== Proteome of laser-microdissected glomeruli from formalin-fixed wild-type mouse kidney (rows 1–289 of 6089) ==

Glomeruli, the capillary tufts of the kidney that filter blood, were cut by laser capture microdissection from formalin-fixed, paraffin-embedded kidney sections of wild-type mice. The proteins were solubilised with detergent, digested with trypsin and measured by data-independent acquisition mass spectrometry. These animals served as controls in a study of mice whose autophagy adaptor p62 (sequestosome-1) lacks its nuclear export signal, a change expected to hold p62 in the nucleus.

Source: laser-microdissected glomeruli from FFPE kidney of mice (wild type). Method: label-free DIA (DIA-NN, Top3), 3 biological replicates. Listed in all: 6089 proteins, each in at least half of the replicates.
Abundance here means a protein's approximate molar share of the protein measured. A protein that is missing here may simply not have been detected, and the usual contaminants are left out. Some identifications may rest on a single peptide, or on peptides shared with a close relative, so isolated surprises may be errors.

1. Actb/Actg1 – Actin, cytoplasmic 1 | 5%
2. H4c1 – Histone H4 | 2.5%
3. H1-2 – Histone H1.2 | 2.4%
4. H2bc21/H2bu2/H2bc4/… – Histone H2B type 2-E | 1.8%
5. H3c2/H3-3a/H3c1/… – Histone H3.2 | 1.7%
6. Actc1/Acta2/Actg2/… – Actin, alpha cardiac muscle 1 | 1.6%
7. H1-4 – Histone H1.4 | 1.5%
8. Eef1a1 – Elongation factor 1-alpha 1 | 1.3%
9. Gapdh – Glyceraldehyde-3-phosphate dehydrogenase | 0.99%
10. Slc25a3 – Solute carrier family 25 member 3 | 0.84%
11. Tuba3a/Tuba1a/Tuba8/… – Tubulin alpha-3 chain | 0.67%
12. Hba – Hemoglobin subunit alpha | 0.66%
13. Atp5f1a – ATP synthase F(1) complex subunit alpha, mitochondrial | 0.66%
14. Ass1 – Argininosuccinate synthase | 0.63%
15. Tubb5/Tubb4a/Tubb4b – Tubulin beta-5 chain | 0.59%
16. Rps27a – Ubiquitin-ribosomal protein eS31 fusion protein | 0.58%
17. Vim – Vimentin | 0.57%
18. Atp5f1b – ATP synthase F(1) complex catalytic subunit beta, mitochondrial | 0.55%
19. Hsp90aa1/Hsp90ab1 – Heat shock protein HSP 90-alpha | 0.54%
20. Atp1a1 – Sodium/potassium-transporting ATPase subunit alpha-1 | 0.5%
21. Aldob – Fructose-bisphosphate aldolase B | 0.5%
22. Robo2 – Roundabout homolog 2 | 0.46%
23. Prdx5 – Peroxiredoxin-5, mitochondrial | 0.45%
24. Hbb-b1 – Hemoglobin subunit beta-1 | 0.43%
25. Dpysl2 – Dihydropyrimidinase-related protein 2 | 0.38%
26. Alb – Albumin | 0.37%
27. H1-1 – Histone H1.1 | 0.36%
28. Synpo – Synaptopodin | 0.33%
29. Actn4 – Alpha-actinin-4 | 0.32%
30. Anxa2 – Annexin A2 | 0.32%
31. H1-0 – Histone H1.0 | 0.29%
32. H1-3/H1-4/H1-5 – Histone H1.3 | 0.27%
33. Mdh1 – Malate dehydrogenase, cytoplasmic | 0.26%
34. Aldoa – Fructose-bisphosphate aldolase A | 0.25%
35. Ppia – Peptidyl-prolyl cis-trans isomerase A | 0.25%
36. Gsn – Gelsolin | 0.25%
37. Rida – 2-iminobutanoate/2-iminopropanoate deaminase | 0.23%
38. Idh1 – Isocitrate dehydrogenase [NADP] cytoplasmic | 0.23%
39. Pdia3 – Protein disulfide-isomerase A3 | 0.23%
40. Prdx1 – Peroxiredoxin-1 | 0.22%
41. Msn – Moesin | 0.22%
42. Slc25a4/Slc25a5/Slc25a31 – ADP/ATP translocase 1 | 0.22%
43. Nherf2 – Na(+)/H(+) exchange regulatory cofactor NHE-RF2 | 0.22%
44. Tubb4b – Tubulin beta-4B chain | 0.22%
45. Nid1 – Nidogen-1 | 0.21%
46. Aco2 – Aconitate hydratase, mitochondrial | 0.21%
47. Tpm3 – Tropomyosin alpha-3 chain | 0.21%
48. Rps25 – Small ribosomal subunit protein eS25 | 0.2%
49. Gnb3/Gnb1/Gnb2/… – Guanine nucleotide-binding protein G(I)/G(S)/G(T) subunit beta-3 | 0.2%
50. Itgb1 – Integrin beta-1 | 0.2%
51. Prdx2 – Peroxiredoxin-2 | 0.19%
52. Arpc4 – Actin-related protein 2/3 complex subunit 4 | 0.19%
53. Ehd4/Ehd3 – EH domain-containing protein 4 | 0.19%
54. Hspa5 – Endoplasmic reticulum chaperone BiP | 0.19%
55. Vcl – Vinculin | 0.19%
56. Lmna – Prelamin-A/C | 0.18%
57. Hnrnpa2b1 – Heterogeneous nuclear ribonucleoproteins A2/B1 | 0.18%
58. Coro1c – Coronin-1C | 0.18%
59. H2ac12/H2ac20/Hist1h2af/… – Histone H2A type 1-H | 0.18%
60. Akr1b1 – Aldo-keto reductase family 1 member B1 | 0.18%
61. Tln1 – Talin-1 | 0.18%
62. Rpl22 – Large ribosomal subunit protein eL22 | 0.18%
63. Myh9 – Myosin-9 | 0.17%
64. Hnrnpk – Heterogeneous nuclear ribonucleoprotein K | 0.17%
65. Rtn4 – Reticulon-4 | 0.17%
66. Prdx4 – Peroxiredoxin-4 | 0.17%
67. Srsf4 – Serine/arginine-rich splicing factor 4 | 0.16%
68. Ldha – L-lactate dehydrogenase A chain | 0.16%
69. Arhgdia – Rho GDP-dissociation inhibitor 1 | 0.16%
70. Atp5f1d – ATP synthase F(1) complex subunit delta, mitochondrial | 0.16%
71. Fn1 – Fibronectin | 0.16%
72. Tpm4 – Tropomyosin alpha-4 chain | 0.16%
73. Myo1c – Unconventional myosin-Ic | 0.15%
74. Hspe1 – 10 kDa heat shock protein, mitochondrial | 0.15%
75. Gsta1/Gsta2 – Glutathione S-transferase A1 | 0.15%
76. Myo1d/Myo1g – Unconventional myosin-Id | 0.15%
77. Calr – Calreticulin | 0.15%
78. Flna – Filamin-A | 0.15%
79. Col4a2 – Collagen alpha-2(IV) chain | 0.14%
80. Tinagl1 – Tubulointerstitial nephritis antigen-like | 0.14%
81. Eno1 – Alpha-enolase | 0.14%
82. Sord – Sorbitol dehydrogenase | 0.14%
83. Ywhaz – 14-3-3 protein zeta/delta | 0.14%
84. Col1a1 – Collagen alpha-1(I) chain | 0.13%
85. Pdha1 – Pyruvate dehydrogenase E1 component subunit alpha, somatic form, mitochondrial | 0.13%
86. Calm1 – Calmodulin | 0.13%
87. Myl6 – Myosin light polypeptide 6 | 0.13%
88. Sfpq – Splicing factor, proline- and glutamine-rich | 0.13%
89. Selenbp2/Selenbp1 – Selenium-binding protein 2 | 0.13%
90. Hadh – Hydroxyacyl-coenzyme A dehydrogenase, mitochondrial | 0.13%
91. Rpl7 – Large ribosomal subunit protein uL30 | 0.13%
92. Eno3 – Beta-enolase | 0.13%
93. Vcp – Transitional endoplasmic reticulum ATPase | 0.13%
94. Cox4i1 – Cytochrome c oxidase subunit 4 isoform 1, mitochondrial | 0.13%
95. Etfb – Electron transfer flavoprotein subunit beta | 0.12%
96. P4hb – Protein disulfide-isomerase | 0.12%
97. Col6a1 – Collagen alpha-1(VI) chain | 0.12%
98. Ddx17 – Probable ATP-dependent RNA helicase DDX17 | 0.12%
99. Mapt – Microtubule-associated protein tau | 0.12%
100. Lama5 – Laminin subunit alpha-5 | 0.12%
101. Acaa2 – 3-ketoacyl-CoA thiolase, mitochondrial | 0.12%
102. Tufm – Elongation factor Tu, mitochondrial | 0.12%
103. Rpl29 – Large ribosomal subunit protein eL29 | 0.12%
104. Gm2a – Ganglioside GM2 activator | 0.12%
105. Eef2 – Elongation factor 2 | 0.12%
106. Sptbn1 – Spectrin beta chain, non-erythrocytic 1 | 0.12%
107. Pdzk1 – Na(+)/H(+) exchange regulatory cofactor NHE-RF3 | 0.12%
108. Anxa5 – Annexin A5 | 0.12%
109. Akr1a1 – Aldo-keto reductase family 1 member A1 | 0.12%
110. Bcam – Basal cell adhesion molecule | 0.11%
111. Ogdh – 2-oxoglutarate dehydrogenase complex component E1 | 0.11%
112. Nherf1 – Na(+)/H(+) exchange regulatory cofactor NHE-RF1 | 0.11%
113. Hspg2 – Basement membrane-specific heparan sulfate proteoglycan core protein | 0.11%
114. Ywhae – 14-3-3 protein epsilon | 0.11%
115. Atp5po – ATP synthase peripheral stalk subunit OSCP, mitochondrial | 0.11%
116. Rpl14 – Large ribosomal subunit protein eL14 | 0.11%
117. Rpl6 – Large ribosomal subunit protein eL6 | 0.11%
118. Arpc2 – Actin-related protein 2/3 complex subunit 2 | 0.11%
119. Dpp4 – Dipeptidyl peptidase 4 | 0.11%
120. Pcbp1 – Poly(rC)-binding protein 1 | 0.11%
121. Lasp1 – LIM and SH3 domain protein 1 | 0.11%
122. Ywhaq – 14-3-3 protein theta | 0.11%
123. Acat1 – Acetyl-CoA acetyltransferase, mitochondrial | 0.11%
124. Glud1 – Glutamate dehydrogenase 1, mitochondrial | 0.11%
125. Lamc1 – Laminin subunit gamma-1 | 0.1%
126. Rps14 – Small ribosomal subunit protein uS11 | 0.1%
127. Mylk – Myosin light chain kinase, smooth muscle | 0.1%
128. Lamb2 – Laminin subunit beta-2 | 0.1%
129. Pfn1 – Profilin-1 | 0.1%
130. Podxl – Podocalyxin | 0.099%
131. Rab5c – Ras-related protein Rab-5C | 0.098%
132. Uqcrc1 – Cytochrome b-c1 complex subunit 1, mitochondrial | 0.098%
133. Rpl18 – Large ribosomal subunit protein eL18 | 0.098%
134. Rps2 – Small ribosomal subunit protein uS5 | 0.098%
135. Cfl1/Cfl2 – Cofilin-1 | 0.097%
136. Grhpr – Glyoxylate reductase/hydroxypyruvate reductase | 0.096%
137. Ywhab – 14-3-3 protein beta/alpha | 0.096%
138. Tpi1 – Triosephosphate isomerase | 0.094%
139. Pc – Pyruvate carboxylase, mitochondrial | 0.094%
140. Rab14 – Ras-related protein Rab-14 | 0.094%
141. Pgk1 – Phosphoglycerate kinase 1 | 0.092%
142. Nes – Nestin | 0.092%
143. Eif4a2/Eif4a1 – Eukaryotic initiation factor 4A-II | 0.092%
144. Enpep – Glutamyl aminopeptidase | 0.091%
145. Slc25a5 – ADP/ATP translocase 2 | 0.091%
146. Myl12b/Myl9 – Myosin regulatory light chain 12B | 0.09%
147. Des – Desmin | 0.09%
148. Ran – GTP-binding nuclear protein Ran | 0.09%
149. Ywhag – 14-3-3 protein gamma | 0.09%
150. Hnrnpu – Heterogeneous nuclear ribonucleoprotein U | 0.089%
151. Ube2v2/Ube2v1 – Ubiquitin-conjugating enzyme E2 variant 2 | 0.088%
152. Rack1 – Small ribosomal subunit protein RACK1 | 0.088%
153. Cdc42 – Cell division control protein 42 homolog | 0.086%
154. Rab33b/Rab33a – Ras-related protein Rab-33B | 0.086%
155. Fxyd2 – Sodium/potassium-transporting ATPase subunit gamma | 0.086%
156. Tjp1 – Tight junction protein 1 | 0.086%
157. Rab6a – Ras-related protein Rab-6A | 0.085%
158. Hspa8 – Heat shock cognate 71 kDa protein | 0.084%
159. Acot13 – Acyl-coenzyme A thioesterase 13 | 0.083%
160. Uqcrc2 – Cytochrome b-c1 complex subunit 2, mitochondrial | 0.083%
161. Atp5pf – ATP synthase peripheral stalk subunit F6, mitochondrial | 0.082%
162. Cat – Catalase | 0.081%
163. Septin7 – Septin-7 | 0.08%
164. Cltc – Clathrin heavy chain 1 | 0.08%
165. Hadha – Trifunctional enzyme subunit alpha, mitochondrial | 0.08%
166. Anxa3 – Annexin A3 | 0.08%
167. Rab15 – Ras-related protein Rab-15 | 0.079%
168. Atp5pb – ATP synthase peripheral stalk subunit b, mitochondrial | 0.078%
169. Atp5f1c – ATP synthase F(1) complex subunit gamma, mitochondrial | 0.077%
170. Atp1b1 – Sodium/potassium-transporting ATPase subunit beta-1 | 0.077%
171. Hspb1 – Heat shock protein beta-1 | 0.077%
172. Tagln2 – Transgelin-2 | 0.077%
173. Rpl27a – Large ribosomal subunit protein uL15 | 0.077%
174. Hnrnpa3 – Heterogeneous nuclear ribonucleoprotein A3 | 0.077%
175. Hnrnpm – Heterogeneous nuclear ribonucleoprotein M | 0.076%
176. Rps3 – Small ribosomal subunit protein uS3 | 0.076%
177. Fbp1 – Fructose-1,6-bisphosphatase 1 | 0.076%
178. Pdlim2 – PDZ and LIM domain protein 2 | 0.075%
179. Atp5me – ATP synthase F(0) complex subunit e, mitochondrial | 0.075%
180. Nme2 – Nucleoside diphosphate kinase B | 0.075%
181. Atp5mf – ATP synthase F(0) complex subunit f, mitochondrial | 0.074%
182. Cs – Citrate synthase, mitochondrial | 0.074%
183. Krt7/Krt71/Krt76 – Keratin, type II cytoskeletal 7 | 0.073%
184. Idh2 – Isocitrate dehydrogenase [NADP], mitochondrial | 0.073%
185. Lrp2 – Low-density lipoprotein receptor-related protein 2 | 0.072%
186. Mdh2 – Malate dehydrogenase, mitochondrial | 0.072%
187. Rps18 – Small ribosomal subunit protein uS13 | 0.072%
188. Xylb – Xylulose kinase | 0.072%
189. Miox – Inositol oxygenase | 0.072%
190. Copb1 – Coatomer subunit beta | 0.071%
191. Esd – S-formylglutathione hydrolase | 0.071%
192. Anxa1 – Annexin A1 | 0.071%
193. Rps13 – Small ribosomal subunit protein uS15 | 0.071%
194. Sod1 – Superoxide dismutase [Cu-Zn] | 0.07%
195. Dlst – Dihydrolipoyllysine-residue succinyltransferase component of 2-oxoglutarate dehydrogenase complex, mitochondrial | 0.07%
196. Cttn – Src substrate cortactin | 0.069%
197. Hspd1 – 60 kDa heat shock protein, mitochondrial | 0.069%
198. Rab11b/Rab11a – Ras-related protein Rab-11B | 0.069%
199. Tns2 – Tensin-2 | 0.069%
200. Khdrbs3/Khdrbs2/Khdrbs1 – KH domain-containing, RNA-binding, signal transduction-associated protein 3 | 0.068%
201. Vat1 – Synaptic vesicle membrane protein VAT-1 homolog | 0.068%
202. Acsm2 – Acyl-coenzyme A synthetase ACSM2, mitochondrial | 0.068%
203. Got2 – Aspartate aminotransferase, mitochondrial | 0.067%
204. Ldhb – L-lactate dehydrogenase B chain | 0.067%
205. Nid2 – Nidogen-2 | 0.067%
206. Tmod3 – Tropomodulin-3 | 0.067%
207. Rap1a/Rap1b – Ras-related protein Rap-1A | 0.067%
208. Ptbp3 – Polypyrimidine tract-binding protein 3 | 0.066%
209. Gnai2 – Guanine nucleotide-binding protein G(i) subunit alpha-2 | 0.066%
210. Capza2 – F-actin-capping protein subunit alpha-2 | 0.066%
211. Pcbp2 – Poly(rC)-binding protein 2 | 0.066%
212. Ncl – Nucleolin | 0.065%
213. Ube2n – Ubiquitin-conjugating enzyme E2 N | 0.065%
214. Pebp1 – Phosphatidylethanolamine-binding protein 1 | 0.065%
215. Clic5 – Chloride intracellular channel protein 5 | 0.065%
216. Rpl15 – Large ribosomal subunit protein eL15 | 0.065%
217. Raly – RNA-binding protein Raly | 0.065%
218. Rdx – Radixin | 0.064%
219. Actn1 – Alpha-actinin-1 | 0.064%
220. Pls3 – Plastin-3 | 0.064%
221. Dcxr – L-xylulose reductase | 0.063%
222. Sptan1 – Spectrin alpha chain, non-erythrocytic 1 | 0.063%
223. Abcb8 – Mitochondrial potassium channel ATP-binding subunit | 0.063%
224. Sub1 – Activated RNA polymerase II transcriptional coactivator p15 | 0.063%
225. Cltb – Clathrin light chain B | 0.062%
226. Cox5b – Cytochrome c oxidase subunit 5B, mitochondrial | 0.062%
227. Serpinh1 – Serpin H1 | 0.062%
228. Pgam1/Pgam2 – Phosphoglycerate mutase 1 | 0.062%
229. Krt8 – Keratin, type II cytoskeletal 8 | 0.061%
230. Nebl – LIM zinc-binding domain-containing Nebulette | 0.061%
231. Acadl – Long-chain specific acyl-CoA dehydrogenase, mitochondrial | 0.061%
232. Trap1 – Heat shock protein 75 kDa, mitochondrial | 0.061%
233. H2az2/H2az1 – Histone H2A.V | 0.061%
234. Elavl1 – ELAV-like protein 1 | 0.06%
235. Clic1 – Chloride intracellular channel protein 1 | 0.06%
236. Snrpd3 – Small nuclear ribonucleoprotein Sm D3 | 0.06%
237. Rpl13 – Large ribosomal subunit protein eL13 | 0.06%
238. Arf5 – ADP-ribosylation factor 5 | 0.06%
239. Khsrp – Far upstream element-binding protein 2 | 0.059%
240. Rpl13a – Large ribosomal subunit protein uL13 | 0.059%
241. Psmb4 – Proteasome subunit beta type-4 | 0.059%
242. Iqgap2 – Ras GTPase-activating-like protein IQGAP2 | 0.058%
243. Hspa12a – Heat shock 70 kDa protein 12A | 0.058%
244. Sri – Sorcin | 0.058%
245. Hoga1 – 4-hydroxy-2-oxoglutarate aldolase, mitochondrial | 0.058%
246. Tubb2b – Tubulin beta-2B chain | 0.057%
247. Scp2 – Sterol carrier protein 2 | 0.057%
248. Csrp1 – Cysteine and glycine-rich protein 1 | 0.057%
249. Cryl1 – Lambda-crystallin homolog | 0.057%
250. Atp6v1g1 – V-type proton ATPase subunit G 1 | 0.057%
251. Mme – Neprilysin | 0.057%
252. Ptbp1 – Polypyrimidine tract-binding protein 1 | 0.057%
253. Pdia6 – Protein disulfide-isomerase A6 | 0.056%
254. Gsto1 – Glutathione S-transferase omega-1 | 0.056%
255. Aldh2 – Aldehyde dehydrogenase, mitochondrial | 0.056%
256. Rps7 – Small ribosomal subunit protein eS7 | 0.056%
257. Macroh2a2 – Core histone macro-H2A.2 | 0.056%
258. Sucla2 – Succinate--CoA ligase [ADP-forming] subunit beta, mitochondrial | 0.055%
259. Myh14/Myh10 – Myosin-14 | 0.055%
260. Lmnb1 – Lamin-B1 | 0.055%
261. Col1a2 – Collagen alpha-2(I) chain | 0.055%
262. Canx – Calnexin | 0.055%
263. Cyb5r3 – NADH-cytochrome b5 reductase 3 | 0.055%
264. Suclg2 – Succinate--CoA ligase [GDP-forming] subunit beta, mitochondrial | 0.054%
265. Fermt2 – Fermitin family homolog 2 | 0.054%
266. Pgls – 6-phosphogluconolactonase | 0.054%
267. Aldh9a1 – 4-trimethylaminobutyraldehyde dehydrogenase | 0.054%
268. Srsf7 – Serine/arginine-rich splicing factor 7 | 0.054%
269. Hibadh – 3-hydroxyisobutyrate dehydrogenase, mitochondrial | 0.053%
270. Hsp90b1 – Endoplasmin | 0.053%
271. Phb1 – Prohibitin 1 | 0.053%
272. Fah – Fumarylacetoacetase | 0.053%
273. Hspa9 – Stress-70 protein, mitochondrial | 0.053%
274. Rplp2 – Large ribosomal subunit protein P2 | 0.053%
275. Cox6b1 – Cytochrome c oxidase subunit 6B1 | 0.053%
276. Rsu1 – Ras suppressor protein 1 | 0.053%
277. Gpx3 – Glutathione peroxidase 3 | 0.053%
278. Agrn – Agrin | 0.052%
279. Rnh1 – Ribonuclease inhibitor | 0.052%
280. Lpp – Lipoma-preferred partner homolog | 0.052%
281. Hnrnpl – Heterogeneous nuclear ribonucleoprotein L | 0.051%
282. S100g – Protein S100-G | 0.051%
283. Ezr – Ezrin | 0.051%
284. Eif4b – Eukaryotic translation initiation factor 4B | 0.051%
285. Aif1l – Allograft inflammatory factor 1-like | 0.051%
286. Tgm2 – Protein-glutamine gamma-glutamyltransferase 2 | 0.051%
287. Tkfc – Triokinase/FMN cyclase | 0.051%
288. Serbp1 – SERPINE1 mRNA-binding protein 1 | 0.051%
289. Vil1 – Villin-1 | 0.05%

Podocyte proteins rank high, including synaptopodin, alpha-actinin-4, roundabout homolog 2 and NHE-RF2, alongside nidogen-1 and integrin beta-1 from the glomerular basement membrane and its attachments. Argininosuccinate synthase and aldolase B are tubular enzymes, and they outrank synaptopodin and alpha-actinin-4, so the microdissected material evidently includes a substantial share of adjacent tubule. Hemoglobin and albumin reflect blood and plasma held in the glomerular capillaries.